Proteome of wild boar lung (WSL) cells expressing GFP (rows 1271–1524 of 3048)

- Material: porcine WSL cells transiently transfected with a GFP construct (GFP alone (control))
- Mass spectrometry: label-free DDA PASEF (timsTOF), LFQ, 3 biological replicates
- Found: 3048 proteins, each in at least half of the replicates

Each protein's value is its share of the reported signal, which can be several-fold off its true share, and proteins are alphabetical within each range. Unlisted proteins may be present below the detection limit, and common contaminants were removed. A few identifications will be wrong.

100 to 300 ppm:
- ATP5ME ATP synthase F(0) complex subunit e, mitochondrial
- CSTB Cystatin-B
- DCTN1 Dynactin subunit 1
- DPM1 Dolichol-phosphate mannosyltransferase subunit 1
- ENSSSCP00000000049 ENSSSCG00000000045 NADH:ubiquinone oxidoreductase subunit A6 - VGNC Symbol VGNC:90637
- ENSSSCP00000000642 ENSSSCG00000000611 descr. not available
- ENSSSCP00000000703 ENSSSCG00000040743 mannose-6-phosphate receptor cation dependent - VGNC Symbol VGNC:89931
- ENSSSCP00000001575 ENSSSCG00000001457 SLA-DQ beta1 domain - NCBI gene (formerly Entrezgene) 100037921
- ENSSSCP00000001583 ENSSSCG00000001463 proteasome 20S subunit beta 9 - VGNC Symbol VGNC:91911
- ENSSSCP00000001861 ENSSSCG00000001708 cell division cycle 5 like - VGNC Symbol VGNC:86463
- ENSSSCP00000001914 ENSSSCG00000001757 WD repeat domain 61 - VGNC Symbol VGNC:94932
- ENSSSCP00000002654 ENSSSCG00000002452 legumain - VGNC Symbol VGNC:89702
- ENSSSCP00000002832 ENSSSCG00000002623 glutathione S-transferase alpha 1 - NCBI gene (formerly Entrezgene) 397682
- ENSSSCP00000002862 ENSSSCG00000002650 adenine phosphoribosyltransferase - VGNC Symbol VGNC:85428
- ENSSSCP00000003367 ENSSSCG00000003111 SUMO1 activating enzyme subunit 1 - VGNC Symbol VGNC:92558
- ENSSSCP00000003452 ENSSSCG00000003183 RAS related - VGNC Symbol VGNC:92458
- ENSSSCP00000003626 ENSSSCG00000003343 ATPase family AAA domain containing 3A - HGNC:25567
- ENSSSCP00000004099 ENSSSCG00000003789 cystathionine gamma-lyase - VGNC Symbol VGNC:96961
- ENSSSCP00000004287 ENSSSCG00000003966 phosphopantothenoylcysteine synthetase - VGNC Symbol VGNC:98209
- ENSSSCP00000004347 ENSSSCG00000004023 centrosomal protein 43 - VGNC Symbol VGNC:86570
- ENSSSCP00000005285 ENSSSCG00000004912 SEC11 homolog C signal peptidase complex subunit - VGNC Symbol VGNC:92667
- ENSSSCP00000005439 ENSSSCG00000005060 kinectin 1 - VGNC Symbol VGNC:89608
- ENSSSCP00000005603 ENSSSCG00000005212 plasminogen receptor with a C-terminal lysine - VGNC Symbol VGNC:91556
- ENSSSCP00000005741 ENSSSCG00000005349 glyoxylate and hydroxypyruvate reductase - VGNC Symbol VGNC:88669
- ENSSSCP00000005863 ENSSSCG00000005466 polypyrimidine tract binding protein 3 - VGNC Symbol VGNC:91938
- ENSSSCP00000006036 ENSSSCG00000022655 prostaglandin E synthase 2 - VGNC Symbol VGNC:91951
- ENSSSCP00000006602 ENSSSCG00000006192 lactamase beta 2 - VGNC Symbol VGNC:89615
- ENSSSCP00000006998 ENSSSCG00000006564 RAB13 member RAS onco family - VGNC Symbol VGNC:98842
- ENSSSCP00000007319 ENSSSCG00000006865 RNA 3-terminal phosphate cyclase - VGNC Symbol VGNC:92491
- ENSSSCP00000007622 ENSSSCG00000007160 DDRGK domain containing 1 - NCBI gene (formerly Entrezgene) 100155894
- ENSSSCP00000007635 ENSSSCG00000007173 isocitrate dehydrogenase (NAD(+)) 3 non-catalytic subunit beta - NCBI gene (formerly Entrezgene) 733641
- ENSSSCP00000007781 ENSSSCG00000007307 NFS1 cysteine desulfurase - VGNC Symbol VGNC:99724
- ENSSSCP00000008258 ENSSSCG00000007732 SBDS ribosome maturation factor - VGNC Symbol VGNC:92592
- ENSSSCP00000008585 ENSSSCG00000008038 SLC9A3 regulator 2 - VGNC Symbol VGNC:93185
- ENSSSCP00000009034 ENSSSCG00000008466 cytochrome c oxidase subunit 7A2 like - VGNC Symbol VGNC:86929
- ENSSSCP00000009351 ENSSSCG00000008773 phosphoglucomutase 2 - VGNC Symbol VGNC:91356
- ENSSSCP00000009670 ENSSSCG00000009061 N-alpha-acetyltransferase 15 NatA auxiliary subunit - VGNC Symbol VGNC:96747
- ENSSSCP00000009786 ENSSSCG00000009176 late endosomal/lysosomal adaptor MAPK and MTOR activator 3 - VGNC Symbol VGNC:89631
- ENSSSCP00000010450 ENSSSCG00000009788 density regulated re-initiation and release factor - VGNC Symbol VGNC:97963
- ENSSSCP00000010537 ENSSSCG00000009872 phospholipase B domain containing 2 - VGNC Symbol VGNC:91514
- ENSSSCP00000010961 ENSSSCG00000010281 prosaposin - NCBI gene (formerly Entrezgene) 100153167
- ENSSSCP00000011127 ENSSSCG00000010438 ATPase family AAA domain containing 1 - VGNC Symbol VGNC:85598
- ENSSSCP00000011245 ENSSSCG00000010555 hypoxia inducible factor 1 subunit alpha inhibitor - VGNC Symbol VGNC:98033
- ENSSSCP00000012185 ENSSSCG00000011433 WD repeat domain 82 - VGNC Symbol VGNC:94944
- ENSSSCP00000012325 ENSSSCG00000011565 BRICK1 subunit of SCAR/WAVE actin nucleating complex - VGNC Symbol VGNC:85884
- ENSSSCP00000013250 ENSSSCG00000012452 SH3 domain binding glutamate rich protein like - VGNC Symbol VGNC:92815
- ENSSSCP00000013713 ENSSSCG00000012896 NADH:ubiquinone oxidoreductase core subunit V1 - VGNC Symbol VGNC:90657
- ENSSSCP00000013915 ENSSSCG00000013083 cleavage and polyadenylation specific factor 7 - VGNC Symbol VGNC:86963
- ENSSSCP00000013919 ENSSSCG00000013087 triokinase and FMN cyclase - VGNC Symbol VGNC:100872
- ENSSSCP00000014785 ENSSSCG00000013905 FKBP prolyl isomerase 8 - VGNC Symbol VGNC:88150
- ENSSSCP00000014994 ENSSSCG00000014101 adaptor related protein complex 3 subunit beta 1 - VGNC Symbol VGNC:85387
- ENSSSCP00000015167 ENSSSCG00000014258 isochorismatase domain containing 1 - VGNC Symbol VGNC:99766
- ENSSSCP00000015292 ENSSSCG00000014375 histidyl-tRNA synthetase 1 - VGNC Symbol VGNC:88785
- ENSSSCP00000015364 ENSSSCG00000014435 casein kinase 1 alpha 1 - VGNC Symbol VGNC:99630
- ENSSSCP00000015769 ENSSSCG00000014850 signal peptidase complex subunit 2 - HGNC:28962
- ENSSSCP00000015991 ENSSSCG00000015067 ZPR1 zinc finger - HGNC:13051
- ENSSSCP00000016632 ENSSSCG00000015690 UBX domain protein 4 - VGNC Symbol VGNC:98397
- ENSSSCP00000017075 ENSSSCG00000016116 WD repeat domain 12 - VGNC Symbol VGNC:95603
- ENSSSCP00000017132 ENSSSCG00000016174 fibronectin 1 - VGNC Symbol VGNC:96305
- ENSSSCP00000017137 ENSSSCG00000016177 X-ray repair cross complementing 5 - VGNC Symbol VGNC:95570
- ENSSSCP00000017323 ENSSSCG00000016349 NADH:ubiquinone oxidoreductase subunit A10 - VGNC Symbol VGNC:96435
- ENSSSCP00000017350 ENSSSCG00000016376 protein phosphatase 1 regulatory subunit 7 - NCBI gene (formerly Entrezgene) 100511842
- ENSSSCP00000017561 ENSSSCG00000016577 ATPase H+ transporting V1 subunit F - VGNC Symbol VGNC:85676
- ENSSSCP00000017578 ENSSSCG00000016593 ADP ribosylation factor 5 - VGNC Symbol VGNC:85447
- ENSSSCP00000017746 ENSSSCG00000016756 biliverdin reductase A - VGNC Symbol VGNC:85833
- ENSSSCP00000017885 ENSSSCG00000016877 nicotinamide nucleotide transhydrogenase - HGNC:7863
- ENSSSCP00000018085 ENSSSCG00000017069 La ribonucleoprotein 1 translational regulator - VGNC Symbol VGNC:98067
- ENSSSCP00000018158 ENSSSCG00000017140 charged multivesicular body protein 6 - VGNC Symbol VGNC:86653
- ENSSSCP00000018604 ENSSSCG00000017555 LUC7 like 3 pre-mRNA splicing factor - VGNC Symbol VGNC:99010
- ENSSSCP00000018672 ENSSSCG00000017617 serine carboxypeptidase 1 - VGNC Symbol VGNC:92645
- ENSSSCP00000018836 ENSSSCG00000017777 flotillin 2 - VGNC Symbol VGNC:88159
- ENSSSCP00000018938 ENSSSCG00000017877 ankyrin repeat and FYVE domain containing 1 - VGNC Symbol VGNC:85314
- ENSSSCP00000019109 ENSSSCG00000018034 centromere protein V - VGNC Symbol VGNC:98981
- ENSSSCP00000019475 ENSSSCG00000025854 membrane magnesium transporter 1 - VGNC Symbol VGNC:98130
- ENSSSCP00000019593 ENSSSCG00000026446 of 1 Hsap:family with sequence similarity 136 member A - HGNC:25911
- ENSSSCP00000019638 ENSSSCG00000003964 peptidylprolyl isomerase H - VGNC Symbol VGNC:98215
- ENSSSCP00000020092 ENSSSCG00000000058 small nuclear ribonucleoprotein 13 - NCBI gene (formerly Entrezgene) 100155420
- ENSSSCP00000020361 ENSSSCG00000015135 sortilin related receptor 1 - HGNC:11185
- ENSSSCP00000021908 ENSSSCG00000027270 descr. not available
- ENSSSCP00000022034 ENSSSCG00000020666 EH domain containing 4 - VGNC Symbol VGNC:87598
- ENSSSCP00000022440 ENSSSCG00000028720 nucleoredoxin - VGNC Symbol VGNC:90994
- ENSSSCP00000022897 ENSSSCG00000028197 phosphofructokinase liver type - VGNC Symbol VGNC:91337
- ENSSSCP00000023449 ENSSSCG00000024127 abl interactor 1 - VGNC Symbol VGNC:95519
- ENSSSCP00000023533 ENSSSCG00000030698 descr. not available
- ENSSSCP00000024599 ENSSSCG00000021181 7-dehydrocholesterol reductase - VGNC Symbol VGNC:97964
- ENSSSCP00000024932 ENSSSCG00000022874 DnaJ heat shock protein family (Hsp40) member A3 - VGNC Symbol VGNC:102562
- ENSSSCP00000025601 ENSSSCG00000021210 heat shock protein nuclear import factor hikeshi - VGNC Symbol VGNC:88883
- ENSSSCP00000025754 ENSSSCG00000027659 alpha-L-fucosidase 1 - VGNC Symbol VGNC:88262
- ENSSSCP00000026369 ENSSSCG00000022353 Rap1 GTPase-GDP dissociation stimulator 1 - VGNC Symbol VGNC:92087
- ENSSSCP00000026458 ENSSSCG00000023177 ribosomal RNA processing 9 U3 small nucleolar RNA binding protein - VGNC Symbol VGNC:92468
- ENSSSCP00000026851 ENSSSCG00000025007 NFU1 iron-sulfur cluster scaffold - HGNC:16287
- ENSSSCP00000026875 ENSSSCG00000000382 SWI/SNF related matrix associated actin dependent regulator of chromatin subfamily c member 2 - VGNC Symbol VGNC:93232
- ENSSSCP00000027892 ENSSSCG00000026229 pterin-4 alpha-carbinolamine dehydratase 2 - VGNC Symbol VGNC:100319
- ENSSSCP00000030249 ENSSSCG00000012597 plastin 3 - VGNC Symbol VGNC:91573
- ENSSSCP00000030486 ENSSSCG00000038505 musashi RNA binding protein 2 - VGNC Symbol VGNC:90422
- ENSSSCP00000031648 ENSSSCG00000033278 ATPase H+ transporting V1 subunit D - VGNC Symbol VGNC:85674
- ENSSSCP00000032062 ENSSSCG00000006237 syndecan binding protein - VGNC Symbol VGNC:92657
- ENSSSCP00000032661 ENSSSCG00000007748 phosphoserine phosphatase - VGNC Symbol VGNC:91931
- ENSSSCP00000033104 ENSSSCG00000037508 gelsolin - HGNC:4620
- ENSSSCP00000034457 ENSSSCG00000022282 3-hydroxybutyrate dehydrogenase 2 - VGNC Symbol VGNC:85793
- ENSSSCP00000035065 ENSSSCG00000034159 SNAP associated protein - VGNC Symbol VGNC:93284
- ENSSSCP00000035591 ENSSSCG00000035618 PGAM family member 5 mitochondrial serine/threonine protein phosphatase - HGNC:28763
- ENSSSCP00000035689 ENSSSCG00000002349 acyl-CoA thioesterase 4 - HGNC:19748
- ENSSSCP00000036096 ENSSSCG00000038320 P450 (cytochrome) oxidoreductase - NCBI gene (formerly Entrezgene) 100170114
- ENSSSCP00000036111 ENSSSCG00000004510 acetyl-CoA acyltransferase 2 - VGNC Symbol VGNC:84996
- ENSSSCP00000036378 ENSSSCG00000039670 epsin 1 - VGNC Symbol VGNC:87742
- ENSSSCP00000036988 ENSSSCG00000004216 ethylmalonyl-CoA decarboxylase 1 - VGNC Symbol VGNC:97972
- ENSSSCP00000037131 ENSSSCG00000011942 CD47 molecule - NCBI gene (formerly Entrezgene) 397042
- ENSSSCP00000037248 ENSSSCG00000039656 ras homolog family member G - VGNC Symbol VGNC:92289
- ENSSSCP00000037261 ENSSSCG00000038900 of 2 Hsap:ISY1 splicing factor homolog - HGNC:29201
- ENSSSCP00000037448 ENSSSCG00000013001 mitochondrial ribosomal protein L49 - VGNC Symbol VGNC:90373
- ENSSSCP00000037472 ENSSSCG00000010204 BicC family RNA binding protein 1 - VGNC Symbol VGNC:85817
- ENSSSCP00000038343 ENSSSCG00000017754 galectin 9 - NCBI gene (formerly Entrezgene) 396972
- ENSSSCP00000038433 ENSSSCG00000031733 A-kinase anchoring protein 12 - VGNC Symbol VGNC:85216
- ENSSSCP00000038548 ENSSSCG00000036679 sorbin and SH3 domain containing 2 - VGNC Symbol VGNC:96030
- ENSSSCP00000038617 ENSSSCG00000031659 selenophosphate synthetase 1 - HGNC:19685
- ENSSSCP00000039799 ENSSSCG00000032959 of 1 Hsap:L antigen family member 3 - HGNC:26058
- ENSSSCP00000039852 ENSSSCG00000030577 polysaccharide biosynthesis domain containing 1 - HGNC:28790
- ENSSSCP00000040592 ENSSSCG00000033161 heteroous nuclear ribonucleoprotein H2 - VGNC Symbol VGNC:88921
- ENSSSCP00000041145 ENSSSCG00000031510 farnesyltransferase CAAX box alpha - HGNC:3782
- ENSSSCP00000041472 ENSSSCG00000013771 protein kinase cAMP-activated catalytic subunit alpha - VGNC Symbol VGNC:100332
- ENSSSCP00000041695 ENSSSCG00000031600 synaptogyrin 2 - HGNC:11499
- ENSSSCP00000041757 ENSSSCG00000025830 nucleoporin 93 - VGNC Symbol VGNC:90987
- ENSSSCP00000041917 ENSSSCG00000038938 fission mitochondrial 1 - HGNC:21689
- ENSSSCP00000042303 ENSSSCG00000004368 prolyl endopeptidase - VGNC Symbol VGNC:103157
- ENSSSCP00000042432 ENSSSCG00000034017 karyopherin subunit alpha 6 - VGNC Symbol VGNC:89565
- ENSSSCP00000043373 ENSSSCG00000032188 methyltransferase like 26 - VGNC Symbol VGNC:90163
- ENSSSCP00000043598 ENSSSCG00000022828 pinin desmosome associated protein - VGNC Symbol VGNC:91603
- ENSSSCP00000043700 ENSSSCG00000009422 TSC22 domain family member 1 - VGNC Symbol VGNC:94481
- ENSSSCP00000044376 ENSSSCG00000008068 isoleucyl-tRNA synthetase 1 - HGNC:5330
- ENSSSCP00000045089 ENSSSCG00000006136 regulator of microtubule dynamics 1 - VGNC Symbol VGNC:92331
- ENSSSCP00000045356 ENSSSCG00000028135 phosphoribosyl transferase domain containing 1 - VGNC Symbol VGNC:95996
- ENSSSCP00000045874 ENSSSCG00000015273 ATPase plasma membrane Ca2+ transporting 4 - VGNC Symbol VGNC:85651
- ENSSSCP00000045935 ENSSSCG00000007097 SEC23 homolog B COPII coat complex component - VGNC Symbol VGNC:95490
- ENSSSCP00000046390 ENSSSCG00000031169 descr. not available
- ENSSSCP00000048470 ENSSSCG00000012148 synapse associated protein 1 - VGNC Symbol VGNC:93648
- ENSSSCP00000048521 ENSSSCG00000010345 growth hormone inducible transmembrane protein - VGNC Symbol VGNC:88442
- ENSSSCP00000049446 ENSSSCG00000004785 signal recognition particle 14 - VGNC Symbol VGNC:93458
- ENSSSCP00000050063 ENSSSCG00000033876 RAB35 member RAS onco family - VGNC Symbol VGNC:98259
- ENSSSCP00000051046 ENSSSCG00000007721 ral transcription factor IIi - VGNC Symbol VGNC:88736
- ENSSSCP00000051343 ENSSSCG00000009978 adaptor related protein complex 1 subunit beta 1 - VGNC Symbol VGNC:85377
- ENSSSCP00000051977 ENSSSCG00000020915 prolyl 4-hydroxylase subunit alpha 2 - VGNC Symbol VGNC:91133
- ENSSSCP00000051988 ENSSSCG00000011373 glutamine rich 1 - VGNC Symbol VGNC:92030
- ENSSSCP00000052358 ENSSSCG00000021386 prostaglandin reductase 1 - VGNC Symbol VGNC:91957
- ENSSSCP00000052764 ENSSSCG00000038991 S100 calcium binding protein A13 - VGNC Symbol VGNC:92539
- ENSSSCP00000052906 ENSSSCG00000010171 translin associated factor X - VGNC Symbol VGNC:103075
- ENSSSCP00000053089 ENSSSCG00000027827 UDP-galactose-4-epimerase - VGNC Symbol VGNC:88325
- ENSSSCP00000053198 ENSSSCG00000011250 acetyl-CoA acyltransferase 1 - VGNC Symbol VGNC:84995
- ENSSSCP00000053326 ENSSSCG00000040738 dynein cytoplasmic 1 heavy chain 1 - HGNC:2961
- ENSSSCP00000053541 ENSSSCG00000038762 basic transcription factor 3 like 4 - VGNC Symbol VGNC:85912
- ENSSSCP00000054304 ENSSSCG00000017785 nuclear FMR1 interacting protein 2 - VGNC Symbol VGNC:90967
- ENSSSCP00000054544 ENSSSCG00000005041 fermitin family member 2 - VGNC Symbol VGNC:88088
- ENSSSCP00000054948 ENSSSCG00000005614 niban apoptosis regulator 2 - VGNC Symbol VGNC:90741
- ENSSSCP00000054949 ENSSSCG00000040507 PDZ and LIM domain 7 - VGNC Symbol VGNC:91285
- ENSSSCP00000055681 ENSSSCG00000008008 STIP1 homology and U-box containing protein 1 - VGNC Symbol VGNC:93583
- ENSSSCP00000056247 ENSSSCG00000002506 VRK serine/threonine kinase 1 - VGNC Symbol VGNC:98408
- ENSSSCP00000056289 ENSSSCG00000030183 of 2 Hsap:golgi SNAP receptor complex member 2 - HGNC:4431
- ENSSSCP00000056324 ENSSSCG00000003106 adaptor related protein complex 2 subunit sigma 1 - VGNC Symbol VGNC:96909
- ENSSSCP00000056369 ENSSSCG00000024912 WD repeat domain 5 - VGNC Symbol VGNC:98412
- ENSSSCP00000056388 ENSSSCG00000001654 protein phosphatase 2 regulatory subunit Bdelta - VGNC Symbol VGNC:98217
- ENSSSCP00000056825 ENSSSCG00000017142 BAR/IMD domain containing adaptor protein 2 - VGNC Symbol VGNC:85748
- ENSSSCP00000057219 ENSSSCG00000000036 protein kinase C and casein kinase substrate in neurons 2 - VGNC Symbol VGNC:91143
- ENSSSCP00000057885 ENSSSCG00000013776 DExD-box helicase 39A - HGNC:17821
- ENSSSCP00000057894 ENSSSCG00000034173 GID complex subunit 8 homolog - VGNC Symbol VGNC:95674
- ENSSSCP00000058638 ENSSSCG00000039480 ER lipid raft associated 2 - VGNC Symbol VGNC:95586
- ENSSSCP00000058645 ENSSSCG00000034147 deoxythymidylate kinase - VGNC Symbol VGNC:96244
- ENSSSCP00000058852 ENSSSCG00000031781 proteasome 20S subunit beta 10 - VGNC Symbol VGNC:98223
- ENSSSCP00000058902 ENSSSCG00000029185 microtubule associated protein RP/EB family member 3 - VGNC Symbol VGNC:90015
- ENSSSCP00000059444 ENSSSCG00000033689 G protein pathway suppressor 1 - VGNC Symbol VGNC:88647
- ENSSSCP00000059451 ENSSSCG00000040060 apurinic/apyrimidinic endodeoxyribonuclease 1 - NCBI gene (formerly Entrezgene) 100154728
- ENSSSCP00000059478 ENSSSCG00000006925 kynurenine aminotransferase 3 - VGNC Symbol VGNC:89610
- ENSSSCP00000060085 ENSSSCG00000034230 ring-box 1 - HGNC:9928
- ENSSSCP00000060166 ENSSSCG00000040731 transmembrane protein 65 - VGNC Symbol VGNC:94200
- ENSSSCP00000060490 ENSSSCG00000011253 oxidative stress responsive kinase 1 - VGNC Symbol VGNC:98172
- ENSSSCP00000060895 ENSSSCG00000037767 Ts translation elongation factor mitochondrial - VGNC Symbol VGNC:94486
- ENSSSCP00000061540 ENSSSCG00000002754 NAD(P)H quinone dehydrogenase 1 - VGNC Symbol VGNC:96630
- ENSSSCP00000061940 ENSSSCG00000015844 glutathione-disulfide reductase - VGNC Symbol VGNC:96337
- ENSSSCP00000062236 ENSSSCG00000016056 glutaminase - VGNC Symbol VGNC:96325
- ENSSSCP00000062360 ENSSSCG00000003352 of 2 Hsap:cyclin dependent kinase 11A - HGNC:1730
- ENSSSCP00000062905 ENSSSCG00000024927 syntaxin 12 - VGNC Symbol VGNC:93586
- ENSSSCP00000063028 ENSSSCG00000004432 histone deacetylase 2 - VGNC Symbol VGNC:88813
- ENSSSCP00000063510 ENSSSCG00000008486 galactose mutarotase - NCBI gene (formerly Entrezgene) 399536
- ENSSSCP00000064190 ENSSSCG00000009823 VPS29 retromer complex component - VGNC Symbol VGNC:94847
- ENSSSCP00000064563 ENSSSCG00000013522 scaffold attachment factor B - VGNC Symbol VGNC:92559
- ENSSSCP00000064743 ENSSSCG00000015050 zw10 kinetochore protein - VGNC Symbol VGNC:95340
- ENSSSCP00000065141 ENSSSCG00000009466 ubiquitin C-terminal hydrolase L3 - VGNC Symbol VGNC:98398
- ENSSSCP00000065458 ENSSSCG00000041063 descr. not available
- ENSSSCP00000066152 ENSSSCG00000003872 epidermal growth factor receptor pathway substrate 15 - VGNC Symbol VGNC:87747
- ENSSSCP00000066201 ENSSSCG00000028167 SRA stem-loop interacting RNA binding protein - VGNC Symbol VGNC:93203
- ENSSSCP00000066282 ENSSSCG00000006777 ras homolog family member C - VGNC Symbol VGNC:98846
- ENSSSCP00000066698 ENSSSCG00000013775 adhesion G protein-coupled receptor E5 - VGNC Symbol VGNC:85125
- ENSSSCP00000066777 ENSSSCG00000035812 anti-Mullerian hormone - NCBI gene (formerly Entrezgene) 397578
- ENSSSCP00000067070 ENSSSCG00000013298 pyruvate dehydrogenase complex component X - VGNC Symbol VGNC:91270
- ENSSSCP00000067405 ENSSSCG00000031664 signal recognition particle 9 - HGNC:11304
- ENSSSCP00000067570 ENSSSCG00000048062 of 1 Hsap:sorting nexin 1 - HGNC:11172
- ENSSSCP00000068388 ENSSSCG00000003648 MYC binding protein - NCBI gene (formerly Entrezgene) 100513990
- ENSSSCP00000068831 ENSSSCG00000012560 descr. not available
- ENSSSCP00000068939 ENSSSCG00000017924 proline glutamate and leucine rich protein 1 - VGNC Symbol VGNC:91310
- ENSSSCP00000069295 ENSSSCG00000022442 PAF1 homolog Paf1/RNA polymerase II complex component - VGNC Symbol VGNC:91150
- ENSSSCP00000069849 ENSSSCG00000017336 HEXIM P-TEFb complex subunit 1 - HGNC:24953
- ENSSSCP00000069922 ENSSSCG00000004792 family with sequence similarity 98 member B - VGNC Symbol VGNC:87998
- ENSSSCP00000069936 ENSSSCG00000022616 decapping mRNA 1A - VGNC Symbol VGNC:97960
- ENSSSCP00000070471 ENSSSCG00000004943 mitogen-activated protein kinase kinase 1 - VGNC Symbol VGNC:103121
- ENSSSCP00000071027 ENSSSCG00000027127 mitogen-activated protein kinase kinase 2 - VGNC Symbol VGNC:100166
- ENSSSCP00000071445 ENSSSCG00000034893 COP9 signalosome subunit 6 - VGNC Symbol VGNC:102553
- ENSSSCP00000071706 ENSSSCG00000011813 prolyl 3-hydroxylase 2 - VGNC Symbol VGNC:91130
- ENSSSCP00000071839 ENSSSCG00000044340 early endosome antigen 1 - HGNC:3185
- ENSSSCP00000071927 ENSSSCG00000009759 scavenger receptor class B member 1 - VGNC Symbol VGNC:92613
- ENSSSCP00000072284 ENSSSCG00000004385 sorting nexin 3 - VGNC Symbol VGNC:93317
- ENSSSCP00000072336 ENSSSCG00000013293 COMM domain containing 9 - VGNC Symbol VGNC:86891
- ENSSSCP00000072603 ENSSSCG00000001973 sec1 family domain containing 1 - VGNC Symbol VGNC:92619
- ENSSSCP00000072942 ENSSSCG00000008261 hexokinase 2 - VGNC Symbol VGNC:98034
- ENSSSCP00000073401 ENSSSCG00000026488 descr. not available
- ENSSSCP00000073643 ENSSSCG00000038253 zinc finger protein 326 - HGNC:14104
- ENSSSCP00000074062 ENSSSCG00000009246 enolase-phosphatase 1 - VGNC Symbol VGNC:98922
- ENSSSCP00000074145 ENSSSCG00000012181 pyruvate dehydrogenase kinase 3 - VGNC Symbol VGNC:91279
- ENSSSCP00000074247 ENSSSCG00000007942 heme oxygenase 2 - VGNC Symbol VGNC:88912
- MEA1 Male-enhanced antigen 1
- NRAS GTPase NRas
- PGRMC1 Membrane-associated progesterone receptor component 1
- PSMB7 Proteasome subunit beta type-7

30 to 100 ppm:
- ENSSSCP00000001070 ENSSSCG00000001000 enoyl-CoA delta isomerase 2 - VGNC Symbol VGNC:87532
- ENSSSCP00000002186 ENSSSCG00000002000 importin 4 - VGNC Symbol VGNC:89178
- ENSSSCP00000005799 ENSSSCG00000005403 structural maintenance of chromosomes 2 - VGNC Symbol VGNC:93238
- ENSSSCP00000006808 ENSSSCG00000006385 nicastrin - VGNC Symbol VGNC:90621
- ENSSSCP00000009540 ENSSSCG00000008940 G-rich RNA sequence binding factor 1 - VGNC Symbol VGNC:88710
- ENSSSCP00000011198 ENSSSCG00000010509 phosphoinositide-3-kinase adaptor protein 1 - VGNC Symbol VGNC:91435
- ENSSSCP00000011300 ENSSSCG00000010606 STE20 like kinase - VGNC Symbol VGNC:98328
- ENSSSCP00000012959 ENSSSCG00000012174 apolipoprotein O - HGNC:28727
- ENSSSCP00000016491 ENSSSCG00000015555 laminin subunit gamma 1 - VGNC Symbol VGNC:89624
- ENSSSCP00000017734 ENSSSCG00000016744 transmembrane p24 trafficking protein 4 - VGNC Symbol VGNC:94056
- ENSSSCP00000022646 ENSSSCG00000022900 SPT16 homolog facilitates chromatin remodeling subunit - VGNC Symbol VGNC:93622
- ENSSSCP00000026291 ENSSSCG00000006263 ATPase H+ transporting V1 subunit H - VGNC Symbol VGNC:85677
- ENSSSCP00000026826 ENSSSCG00000021250 FKBP prolyl isomerase 9 - VGNC Symbol VGNC:88151
- ENSSSCP00000031892 ENSSSCG00000003485 regulator of chromosome condensation 2 - VGNC Symbol VGNC:98547
- ENSSSCP00000034071 ENSSSCG00000032702 CXADR Ig-like cell adhesion molecule - VGNC Symbol VGNC:87100
- ENSSSCP00000037738 ENSSSCG00000005040 glucosamine-phosphate N-acetyltransferase 1 - VGNC Symbol VGNC:103102
- ENSSSCP00000037970 ENSSSCG00000025766 solute carrier family 10 member 3 - VGNC Symbol VGNC:92916
- ENSSSCP00000039809 ENSSSCG00000031901 3-phosphoadenosine 5-phosphosulfate synthase 1 - VGNC Symbol VGNC:91172
- ENSSSCP00000042542 ENSSSCG00000002351 of 2 Hsap:prostaglandin reductase 2 - HGNC:20149
- ENSSSCP00000044712 ENSSSCG00000014540 ferritin heavy chain 1 - NCBI gene (formerly Entrezgene) 397030
- ENSSSCP00000053665 ENSSSCG00000017694 acetyl-CoA carboxylase alpha - VGNC Symbol VGNC:84997
- ENSSSCP00000056796 ENSSSCG00000023674 SON DNA and RNA binding protein - VGNC Symbol VGNC:93336
- ENSSSCP00000059228 ENSSSCG00000028504 replication factor C subunit 2 - VGNC Symbol VGNC:92232
- ENSSSCP00000059269 ENSSSCG00000035923 jumonji domain containing 6 arginine demethylase and lysine hydroxylase - VGNC Symbol VGNC:89287
- ENSSSCP00000065805 ENSSSCG00000037213 trafficking protein particle complex 3 - VGNC Symbol VGNC:94374
- ENSSSCP00000068049 ENSSSCG00000030289 protein tyrosine phosphatase non-receptor type 11 - VGNC Symbol VGNC:91972
- ENSSSCP00000068868 ENSSSCG00000011229 STT3 oligosaccharyltransferase complex catalytic subunit B - VGNC Symbol VGNC:93582
- ENSSSCP00000073577 ENSSSCG00000032234 transmembrane protein 165 - VGNC Symbol VGNC:94104
- ENSSSCP00000073644 ENSSSCG00000003787 zinc finger RANBP2-type containing 2 - VGNC Symbol VGNC:95323
- ENSSSCP00000074085 ENSSSCG00000035193 mitochondrial ribosomal protein S23 - VGNC Symbol VGNC:90389
- ENSSSCP00000074464 ENSSSCG00000031572 mitochondrial fission factor - NCBI gene (formerly Entrezgene) 100513442
- OPTN Optineurin
- SAR1B Small COPII coat GTPase SAR1B